Title: LOC783879 (Glutathione S-transferase) in Bos taurus [F6QEM8]

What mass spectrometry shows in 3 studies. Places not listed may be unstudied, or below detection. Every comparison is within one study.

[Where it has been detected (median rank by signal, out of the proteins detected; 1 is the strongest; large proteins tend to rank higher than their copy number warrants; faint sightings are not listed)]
- kidney; rank 530 of 5200 (1 study)
- arcuate nucleus; rank 530 of 4300 (1 study)
- rumen epithelium; rank 690 of 3000 (1 study)